# Cricetulus griseus Spectrin beta chain, brain 1 isoform 1 (H671_1g1302)

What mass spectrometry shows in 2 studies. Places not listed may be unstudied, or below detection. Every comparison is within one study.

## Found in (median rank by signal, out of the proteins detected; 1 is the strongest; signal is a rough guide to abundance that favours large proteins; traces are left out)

• CHO-K1 cells  no. 310 of 700 (2 studies, 310 to 320)

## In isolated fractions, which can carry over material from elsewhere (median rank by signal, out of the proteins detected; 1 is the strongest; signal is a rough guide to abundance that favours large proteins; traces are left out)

• CHO-K1 cells, microvesicles  no. 80 of 300 (1 study)

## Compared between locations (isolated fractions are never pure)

• Cricetulus griseus CHO-K1 cells | small extracellular vesicles vs microvesicles, logarithmic phase | 20× lower (n=2)
• Cricetulus griseus CHO-K1 cells | small extracellular vesicles vs soluble host cell protein, late death phase | 9.6× lower (n=2)